## Caenorhabditis elegans rab-11.1 (Ras-related protein rab-11.1)

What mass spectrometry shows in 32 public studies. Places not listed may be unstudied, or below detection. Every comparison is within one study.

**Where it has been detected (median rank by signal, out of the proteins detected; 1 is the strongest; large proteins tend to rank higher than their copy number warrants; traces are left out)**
* whole body	no. 500 of 5100 (9 studies, middle half 460 to 620)
* dauer larva	no. 410 of 3100 (1 study)
* whole organism	no. 470 of 3800 (7 studies, 76 to 970)
* young adult	no. 540 of 4900 (3 studies, 430 to 710)
* L4 larva	no. 490 of 3800 (2 studies, 320 to 670)
* gravid adult	no. 490 of 3400 (1 study)
* larva	no. 510 of 3300 (1 study)
* whole worm	no. 380 of 1400 (1 study)
* whole animal	no. 710 of 4700 (4 studies, 440 to 1400)
* intestine	no. 560 of 2100 (1 study)
* gonad	no. 640 of 2500 (1 study)
* embryo	no. 560 of 1900 (1 study)
* adult worm	no. 680 of 2100 (1 study)
* germline	no. 430 of 720 (1 study)

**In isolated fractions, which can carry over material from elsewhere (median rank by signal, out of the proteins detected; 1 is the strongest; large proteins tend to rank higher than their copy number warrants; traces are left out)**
* L4 larva, mitochondria	no. 230 of 5900 (1 study)
* whole-animal lysate, insoluble fraction	no. 290 of 2700 (1 study)
* whole animal, insoluble fraction	no. 690 of 3900 (1 study)
* whole animal, polysomes	no. 600 of 2900 (1 study)
* whole-animal lysate, soluble fraction	no. 770 of 4000 (1 study)

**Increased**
* day 6 vs day 0, wild type [insoluble protein aggregates from Caenorhabditis elegans]: 1.5x (n=3)
* day 5 vs day 1 of adulthood, wild type [whole adult C. elegans worms]: 2x (n=4)
* day 15 vs day 1 of adulthood, wild type [whole adult C. elegans worms]: 1.6x (n=4)

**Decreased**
* rpn-6 RNAi vs empty vector RNAi [whole day 5 adult Caenorhabditis elegans worms]: 1.6x (n=3)

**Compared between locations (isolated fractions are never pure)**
* gonad vs intestine, single-worm tissue [Caenorhabditis elegans]: 1.5x lower (n=6)
* gonad vs intestine, tissue pooled from five worms [Caenorhabditis elegans]: 1.7x lower (n=4)
* gonad vs intestine [Caenorhabditis elegans]: 1.8x lower (n=3)